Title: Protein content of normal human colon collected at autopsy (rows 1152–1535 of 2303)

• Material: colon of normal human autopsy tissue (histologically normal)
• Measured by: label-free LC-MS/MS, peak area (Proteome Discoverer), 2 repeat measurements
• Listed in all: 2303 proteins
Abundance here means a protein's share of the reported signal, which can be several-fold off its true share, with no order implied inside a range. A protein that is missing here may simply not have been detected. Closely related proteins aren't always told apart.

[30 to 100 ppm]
• ACTR1B Beta-centractin
• AFM Afamin
• ALAD Delta-aminolevulinic acid dehydratase
• CHMP4B Charged multivesicular body protein 4b
• CORO1A Coronin-1A
• CRIP2 Cysteine-rich protein 2
• CTNND1 Catenin delta-1
• CUL3 Cullin-3
• DDB1 DNA damage-binding protein 1
• DRG1 Developmentally-regulated GTP-binding protein 1
• ELAVL1 ELAV-like protein 1
• ERP44 Endoplasmic reticulum resident protein 44
• FUBP1 Far upstream element-binding protein 1
• GARS1 Glycine--tRNA ligase
• GNG12 Guanine nucleotide-binding protein G(I)/G(S)/G(O) subunit gamma-12
• GSPT1 Eukaryotic peptide chain release factor GTP-binding subunit ERF3A
• HIBADH 3-hydroxyisobutyrate dehydrogenase, mitochondrial
• HLA-DRA HLA class II histocompatibility antigen, DR alpha chain
• HSDL2 Hydroxysteroid dehydrogenase-like protein 2
• JUP Junction plakoglobin
• L1CAM Neural cell adhesion molecule L1
• LBR Delta(14)-sterol reductase LBR
• LGALS3BP Galectin-3-binding protein
• MARS1 Methionine--tRNA ligase, cytoplasmic
• MATR3 Matrin-3
• NONO Non-POU domain-containing octamer-binding protein
• NUDT21 Cleavage and polyadenylation specificity factor subunit 5
• PCCB Propionyl-CoA carboxylase beta chain, mitochondrial
• PEA15 Astrocytic phosphoprotein PEA-15
• PLAA Phospholipase A-2-activating protein
• PNP Purine nucleoside phosphorylase
• PPP3CA Protein phosphatase 3 catalytic subunit alpha
• PSMA1 Proteasome subunit alpha type-1
• RCN1 Reticulocalbin-1
• REG3A Regenerating islet-derived protein 3-alpha
• RPL24 Large ribosomal subunit protein eL24
• RPS11 Small ribosomal subunit protein uS17
• RPS24 Small ribosomal subunit protein eS24
• RPS6 Small ribosomal subunit protein eS6
• RUVBL1 RuvB-like 1
• SEC11C Signal peptidase complex catalytic subunit SEC11C
• SLC25A12 Electrogenic aspartate/glutamate antiporter SLC25A12, mitochondrial
• SUMF2 Inactive C-alpha-formylglycine-generating enzyme 2
• SYNE1 Nesprin-1
• TCP1 T-complex protein 1 subunit alpha
• U2AF2 Splicing factor U2AF 65 kDa subunit
• UPF1 Regulator of nonsense transcripts 1
• USP7 Ubiquitin carboxyl-terminal hydrolase 7

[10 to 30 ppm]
• AARS1 Alanine--tRNA ligase, cytoplasmic
• ABHD10 Palmitoyl-protein thioesterase ABHD10, mitochondrial
• ABHD11 sn-1-specific diacylglycerol lipase ABHD11
• ABHD14B Putative protein-lysine deacylase ABHD14B
• ABRACL Costars family protein ABRACL
• ACLY ATP-citrate synthase
• ACSL3 Fatty acid CoA ligase Acsl3
• ACSL4 Long-chain-fatty-acid--CoA ligase 4
• ACTL6A Actin-like protein 6A
• ACTR3B Actin-related protein 3B
• ADAM10 Disintegrin and metalloproteinase domain-containing protein 10
• ADD3 Gamma-adducin
• ADIRF Adipogenesis regulatory factor
• AGL Glycogen debranching enzyme
• AGO1 Protein argonaute-1
• AGO3 Protein argonaute-3
• AGO4 Protein argonaute-4
• AHCYL1 S-adenosylhomocysteine hydrolase-like protein 1
• AHCYL2 Adenosylhomocysteinase 3
• AKR1C1 Aldo-keto reductase family 1 member C1
• AKR1C3 Aldo-keto reductase family 1 member C3
• AKR1C4 Aldo-keto reductase family 1 member C4
• ALDH3A2 Aldehyde dehydrogenase family 3 member A2
• ANK2 Ankyrin-2
• ANKFY1 Rabankyrin-5
• ANP32B Acidic leucine-rich nuclear phosphoprotein 32 family member B
• ANXA3 Annexin A3
• AP2M1 AP-2 complex subunit mu
• AP3B1 AP-3 complex subunit beta-1
• APEX1 DNA repair nuclease/redox regulator APEX1
• ARCN1 Coatomer subunit delta
• ARHGDIB Rho GDP-dissociation inhibitor 2
• ARL3 ADP-ribosylation factor-like protein 3
• ARL8A ADP-ribosylation factor-like protein 8A
• ARL8B ADP-ribosylation factor-like protein 8B
• ARPC1A Actin-related protein 2/3 complex subunit 1A
• ARPC1B Actin-related protein 2/3 complex subunit 1B
• ARPC3 Actin-related protein 2/3 complex subunit 3
• ARPC5L Actin-related protein 2/3 complex subunit 5-like protein
• ASPH Aspartyl/asparaginyl beta-hydroxylase
• ATP5MK ATP synthase F(0) complex subunit k, mitochondrial
• ATP6V1B1 V-type proton ATPase subunit B, kidney isoform
• ATP6V1B2 V-type proton ATPase subunit B, brain isoform
• BLVRA Biliverdin reductase A
• BLVRB Flavin reductase (NADPH)
• BST1 ADP-ribosyl cyclase/cyclic ADP-ribose hydrolase 2
• BUB3 Mitotic checkpoint protein BUB3
• C4BPA C4b-binding protein alpha chain
• C6 Complement component C6
• CACNA2D1 Voltage-dependent calcium channel subunit alpha-2/delta-1
• CAD Multifunctional protein CAD
• CAMK1 Calcium/calmodulin-dependent protein kinase type 1
• CARS1 Cysteine--tRNA ligase, cytoplasmic
• CCAR2 Cell cycle and apoptosis regulator protein 2
• CD55 Complement decay-accelerating factor
• CD5L CD5 antigen-like
• CFI Complement factor I
• CHCHD3 MICOS complex subunit MIC19
• CIRBP Cold-inducible RNA-binding protein
• CMPK1 UMP-CMP kinase
• COL12A1 Collagen alpha-1(XII) chain
• COL1A1 Collagen alpha-1(I) chain
• COMT Catechol O-methyltransferase
• COPA Coatomer subunit alpha
• COPS4 COP9 signalosome complex subunit 4
• COPS6 COP9 signalosome complex subunit 6
• CORO1B Coronin-1B
• CPT1A Carnitine O-palmitoyltransferase 1, liver isoform
• CPVL Probable serine carboxypeptidase CPVL
• CRK Adapter molecule crk
• CROCC Rootletin
• CSPG4 Chondroitin sulfate proteoglycan 4
• CTNNA1 Catenin alpha-1
• CTSZ Cathepsin Z
• CYBB NADPH oxidase 2
• CZIB CXXC motif containing zinc binding protein
• DBNL Drebrin-like protein
• DBT Lipoamide acyltransferase component of branched-chain alpha-keto acid dehydrogenase complex, mitochondrial
• DDX6 Probable ATP-dependent RNA helicase DDX6
• DGLUCY D-glutamate cyclase, mitochondrial
• DHX15 ATP-dependent RNA helicase DHX15
• DNM1L Dynamin-1-like protein
• DNM3 Dynamin-3
• DNPH1 5-hydroxymethyl-dUMP N-hydrolase
• DOCK2 Dedicator of cytokinesis protein 2
• DPP7 Dipeptidyl peptidase 2
• DPY30 Protein dpy-30 homolog
• DYNC1LI1 Cytoplasmic dynein 1 light intermediate chain 1
• DYNC1LI2 Cytoplasmic dynein 1 light intermediate chain 2
• ECHDC1 Ethylmalonyl-CoA decarboxylase
• EEA1 Early endosome antigen 1
• EFEMP1 EGF-containing fibulin-like extracellular matrix protein 1
• EFHD2 EF-hand domain-containing protein D2
• EFTUD2 116 kDa U5 small nuclear ribonucleoprotein component
• EHD4 EH domain-containing protein 4
• EIF2S3 Eukaryotic translation initiation factor 2 subunit 3
• EIF3A Eukaryotic translation initiation factor 3 subunit A
• EIF3B Eukaryotic translation initiation factor 3 subunit B
• EIF3C Eukaryotic translation initiation factor 3 subunit C
• EIF3E Eukaryotic translation initiation factor 3 subunit E
• EIF3I Eukaryotic translation initiation factor 3 subunit I
• EIF3L Eukaryotic translation initiation factor 3 subunit L
• EIF4A3 Eukaryotic initiation factor 4A-III
• EIF4G2 Eukaryotic translation initiation factor 4 gamma 2
• EIF5 Eukaryotic translation initiation factor 5
• EPHX2 Bifunctional epoxide hydrolase 2
• EPRS1 Bifunctional glutamate/proline--tRNA ligase
• ERC1 ELKS/Rab6-interacting/CAST family member 1
• ERGIC1 Endoplasmic reticulum-Golgi intermediate compartment protein 1
• ERP29 Endoplasmic reticulum resident protein 29
• ESRP1 Epithelial splicing regulatory protein 1
• ESRP2 Epithelial splicing regulatory protein 2
• ETFDH Electron transfer flavoprotein-ubiquinone oxidoreductase, mitochondrial
• F11R Junctional adhesion molecule A
• FARSA Phenylalanine--tRNA ligase alpha subunit
• FBLN5 Fibulin-5
• FDPS Farnesyl pyrophosphate synthase
• FLII Protein flightless-1 homolog
• FN3KRP Ketosamine-3-kinase
• FOLR2 Folate receptor beta
• FUCA1 Tissue alpha-L-fucosidase
• FUS RNA-binding protein FUS
• FYN Tyrosine-protein kinase Fyn
• G6PD Glucose-6-phosphate 1-dehydrogenase
• GET3 ATPase GET3
• GFPT1 Glutamine--fructose-6-phosphate aminotransferase [isomerizing] 1
• GFUS GDP-L-fucose synthase
• GGCT Gamma-glutamylcyclotransferase
• GLB1 Beta-galactosidase
• GMDS GDP-mannose 4,6 dehydratase
• GNAQ Guanine nucleotide-binding protein G(q) subunit alpha
• GRB2 Growth factor receptor-bound protein 2
• GRN Progranulin
• GSTT1 Glutathione S-transferase theta-1
• H1-5 Histone H1.5
• HADH Hydroxyacyl-coenzyme A dehydrogenase, mitochondrial
• HCK Tyrosine-protein kinase HCK
• HDGF Hepatoma-derived growth factor
• HDLBP Vigilin
• HEXA Beta-hexosaminidase subunit alpha
• HLA-DPA1 HLA class II histocompatibility antigen, DP alpha 1 chain
• HMGB1 High mobility group protein B1
• HNRNPLL Heterogeneous nuclear ribonucleoprotein L-like
• HPRT1 Hypoxanthine-guanine phosphoribosyltransferase
• HSD17B4 Peroxisomal multifunctional enzyme type 2
• HSPH1 Heat shock protein 105 kDa
• HYOU1 Hypoxia up-regulated protein 1
• IARS1 Isoleucine--tRNA ligase, cytoplasmic
• IARS2 Isoleucine--tRNA ligase, mitochondrial
• IDH3A Isocitrate dehydrogenase [NAD] subunit alpha, mitochondrial
• IGHV3-49 Immunoglobulin heavy variable 3-49
• IGHV3-9 Immunoglobulin heavy variable 3-9
• IGKV2-24 Immunoglobulin kappa variable 2-24
• IGLV1-47 Immunoglobulin lambda variable 1-47
• IMPDH2 Inosine-5'-monophosphate dehydrogenase 2
• INPP1 Inositol polyphosphate 1-phosphatase
• IPO7 Importin-7
• ITGA3 Integrin alpha-3
• ITGAV Integrin alpha-V
• ITGB2 Integrin beta-2
• KCNAB2 Voltage-gated potassium channel subunit beta-2
• KHDRBS1 KH domain-containing, RNA-binding, signal transduction-associated protein 1
• KPNA1 Importin subunit alpha-5
• KPNA4 Importin subunit alpha-3
• KPNA6 Importin subunit alpha-7
• LAMTOR1 Ragulator complex protein LAMTOR1
• LMAN1 Protein ERGIC-53
• LMAN2 Vesicular integral-membrane protein VIP36
• LNPEP Leucyl-cystinyl aminopeptidase
• LRG1 Leucine-rich alpha-2-glycoprotein
• LRRK2 Leucine-rich repeat serine/threonine-protein kinase 2
• LTBP4 Latent-transforming growth factor beta-binding protein 4
• LYN Tyrosine-protein kinase Lyn
• LYVE1 Lymphatic vessel endothelial hyaluronic acid receptor 1
• MAP1A Microtubule-associated protein 1A
• MAP1S Microtubule-associated protein 1S
• MAP3K15 Mitogen-activated protein kinase kinase kinase 15
• MAP3K20 Mitogen-activated protein kinase kinase kinase 20
• MAP3K5 Mitogen-activated protein kinase kinase kinase 5
• MAPK12 Mitogen-activated protein kinase 12
• MAPK14 Mitogen-activated protein kinase 14
• MAPK8 Mitogen-activated protein kinase 8
• MAPRE2 Microtubule-associated protein RP/EB family member 2
• MATN2 Matrilin-2
• MCU Calcium uniporter protein, mitochondrial
• MECP2 Methyl-CpG-binding protein 2
• MFGE8 Lactadherin
• MLEC Malectin
• MPDU1 Mannose-P-dolichol utilization defect 1 protein
• MRC2 C-type mannose receptor 2
• MSH2 DNA mismatch repair protein Msh2
• MT1G Metallothionein-1G
• MYLK2 Myosin light chain kinase 2, skeletal/cardiac muscle
• MYLK3 Myosin light chain kinase 3
• MYO1D Unconventional myosin-Id
• NACA Nascent polypeptide-associated complex subunit alpha, muscle-specific form
• NADK2 NAD kinase 2, mitochondrial
• NAE1 NEDD8-activating enzyme E1 regulatory subunit
• NAGA Alpha-N-acetylgalactosaminidase
• NARS1 Asparagine--tRNA ligase, cytoplasmic
• NDUFA6 NADH dehydrogenase [ubiquinone] 1 alpha subcomplex subunit 6
• NIT1 Deaminated glutathione amidase
• NPC2 NPC intracellular cholesterol transporter 2
• NPTN Neuroplastin
• NQO1 NAD(P)H dehydrogenase [quinone] 1
• NSFL1C NSFL1 cofactor p47
• OGA Protein O-GlcNAcase
• OSBP Oxysterol-binding protein 1
• OXSR1 Serine/threonine-protein kinase OSR1
• PAFAH1B1 Platelet-activating factor acetylhydrolase IB subunit beta
• PARP1 Poly [ADP-ribose] polymerase 1
• PBXIP1 Pre-B-cell leukemia transcription factor-interacting protein 1
• PCBD1 Pterin-4-alpha-carbinolamine dehydratase
• PCK2 Phosphoenolpyruvate carboxykinase [GTP], mitochondrial
• PCNA Proliferating cell nuclear antigen
• PDCD4 Programmed cell death protein 4
• PDHA1 Pyruvate dehydrogenase E1 component subunit alpha, somatic form, mitochondrial
• PDIA5 Protein disulfide-isomerase A5
• PDLIM5 PDZ and LIM domain protein 5
• PFDN5 Prefoldin subunit 5
• PICALM Phosphatidylinositol-binding clathrin assembly protein
• PITRM1 Presequence protease, mitochondrial
• PKP2 Plakophilin-2
• PLCG2 1-phosphatidylinositol 4,5-bisphosphate phosphodiesterase gamma-2
• PLEKHO2 Pleckstrin homology domain-containing family O member 2
• PLG Plasminogen
• PLPBP Pyridoxal phosphate homeostasis protein
• PLTP Phospholipid transfer protein
• PLXNB2 Plexin-B2
• PML Protein PML
• POGLUT3 Protein O-glucosyltransferase 3
• PON1 Serum paraoxonase/arylesterase 1
• PPP1R12A Protein phosphatase 1 regulatory subunit 12A
• PPP1R7 Protein phosphatase 1 regulatory subunit 7
• PPP2CA Serine/threonine-protein phosphatase 2A catalytic subunit alpha isoform
• PPP2CB Serine/threonine-protein phosphatase 2A catalytic subunit beta isoform
• PRKAR1A cAMP-dependent protein kinase type I-alpha regulatory subunit
• PRKAR2A cAMP-dependent protein kinase type II-alpha regulatory subunit
• PRKAR2B cAMP-dependent protein kinase type II-beta regulatory subunit
• PRKCA Protein kinase C alpha type
• PSMA3 Proteasome subunit alpha type-3
• PSMB5 Proteasome subunit beta type-5
• PSMB9 Proteasome subunit beta type-9
• PSMC2 26S proteasome regulatory subunit 7
• PSMD11 26S proteasome non-ATPase regulatory subunit 11
• PSMD3 26S proteasome non-ATPase regulatory subunit 3
• PSMD7 26S proteasome non-ATPase regulatory subunit 7
• PSPC1 Paraspeckle component 1
• PTGES2 Prostaglandin E synthase 2
• PTPN4 Tyrosine-protein phosphatase non-receptor type 4
• PTPN6 Tyrosine-protein phosphatase non-receptor type 6
• PTPRC Receptor-type tyrosine-protein phosphatase C
• RALA Ras-related protein Ral-A
• RALY RNA-binding protein Raly
• RALYL RNA-binding Raly-like protein
• RAP2A Ras-related protein Rap-2a
• RAP2B Ras-related protein Rap-2b
• RARS1 Arginine--tRNA ligase, cytoplasmic
• RBBP4 Histone-binding protein RBBP4
• RBBP7 Histone-binding protein RBBP7
• RBM14 RNA-binding protein 14
• RCC2 Protein RCC2
• ROCK1 Rho-associated protein kinase 1
• RPL19 Large ribosomal subunit protein eL19
• RPL26 Large ribosomal subunit protein uL24
• RPL26L1 Ribosomal protein uL24-like
• RPL36AL Ribosomal protein eL42-like
• RPL3L Ribosomal protein uL3-like
• RPS23 Small ribosomal subunit protein uS12
• RPS8 Small ribosomal subunit protein eS8
• RRBP1 Ribosome-binding protein 1
• RTCB RNA-splicing ligase RtcB homolog
• RUVBL2 RuvB-like 2
• SAR1A Small COPII coat GTPase SAR1A
• SAR1B Small COPII coat GTPase SAR1B
• SARS1 Serine--tRNA ligase, cytoplasmic
• SBDS Ribosome maturation protein SBDS
• SCPEP1 Retinoid-inducible serine carboxypeptidase
• SEC13 Protein SEC13 homolog
• SEC23B Protein transport protein Sec23B
• SF3B1 Splicing factor 3B subunit 1
• SF3B3 Splicing factor 3B subunit 3
• SH3GLB1 Endophilin-B1
• SMAD3 Mothers against decapentaplegic homolog 3
• SMAD5 Mothers against decapentaplegic homolog 5
• SMARCC2 SWI/SNF complex subunit SMARCC2
• SNAP91 Clathrin coat assembly protein AP180
• SND1 Staphylococcal nuclease domain-containing protein 1
• SNRPD1 Small nuclear ribonucleoprotein Sm D1
• SNRPD2 Small nuclear ribonucleoprotein Sm D2
• SNRPD3 Small nuclear ribonucleoprotein Sm D3
• SNTB2 Beta-2-syntrophin
• SNU13 NHP2-like protein 1
• SNX1 Sorting nexin-1
• SNX2 Sorting nexin-2
• SPR Sepiapterin reductase
• SPTB Spectrin beta chain, erythrocytic
• SPTBN2 Spectrin beta chain, non-erythrocytic 2
• SRC Proto-oncogene tyrosine-protein kinase Src
• SRP72 Signal recognition particle subunit SRP72
• SRSF1 Serine/arginine-rich splicing factor 1
• STAT1 Signal transducer and activator of transcription 1-alpha/beta
• STRAP Serine-threonine kinase receptor-associated protein
• SUGP2 SURP and G-patch domain-containing protein 2
• SYNGR2 Synaptogyrin-2
• TBC1D13 TBC1 domain family member 13
• TBCB Tubulin-folding cofactor B
• THBS1 Thrombospondin-1
• TM9SF2 Transmembrane 9 superfamily member 2
• TMPO Lamina-associated polypeptide 2, isoforms beta/gamma
• TMX1 Thioredoxin-related transmembrane protein 1
• TPPP3 Tubulin polymerization-promoting protein family member 3
• TPT1 Translationally-controlled tumor protein
• TRIM28 Transcription intermediary factor 1-beta
• TTC38 Tetratricopeptide repeat protein 38
• TWF1 Twinfilin-1
• UAP1 UDP-N-acetylhexosamine pyrophosphorylase
• UBA2 SUMO-activating enzyme subunit 2
• UBA5 Ubiquitin-like modifier-activating enzyme 5
• UBAP2L Ubiquitin-associated protein 2-like
• UBE2L6 Ubiquitin/ISG15-conjugating enzyme E2 L6
• UBQLN1 Ubiquilin-1
• UBQLN2 Ubiquilin-2
• UQCRFS1 Cytochrome b-c1 complex subunit Rieske, mitochondrial
• UQCRFS1P1 Putative cytochrome b-c1 complex subunit Rieske-like protein 1
• USP14 Ubiquitin carboxyl-terminal hydrolase 14
• VIL1 Villin-1
• VIP VIP peptides
• VPS13C Intermembrane lipid transfer protein VPS13C
• VPS26C Vacuolar protein sorting-associated protein 26C
• VPS4A Vacuolar protein sorting-associated protein 4A
• VPS4B Vacuolar protein sorting-associated protein 4B
• VWF von Willebrand factor
• XPNPEP1 Xaa-Pro aminopeptidase 1
• YES1 Tyrosine-protein kinase Yes
• ZG16 Zymogen granule membrane protein 16